Title: Saccharomyces cerevisiae EFM3 Protein-lysine N-methyltransferase EFM3

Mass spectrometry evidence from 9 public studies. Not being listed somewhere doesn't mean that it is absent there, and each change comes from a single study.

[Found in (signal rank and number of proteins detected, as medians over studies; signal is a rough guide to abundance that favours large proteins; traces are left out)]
- cultured cells [#2200 of 3600 (7 studies, 880 to 2900)]

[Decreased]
- Saccharomyces cerevisiae BY4741 rrp6 deletion cells vs Saccharomyces cerevisiae BY4741 wild-type cells; rrp6 deletion vs wild type, both naive: 2.4-fold (n=4)
- W303 Saccharomyces cerevisiae cells synchronized in G1 with alpha factor and released; nocodazole mitotic arrest (90 min) vs early S-phase (30 min) after release from G1: 1.4-fold (n=3)

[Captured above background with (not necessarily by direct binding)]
- anti-GFP pull-downs from Saccharomyces cerevisiae cells expressing GFP or GFP-Sgt1; GFP-Sgt1 pull-down vs GFP alone, at 30 °C: 2.7-fold (n=4)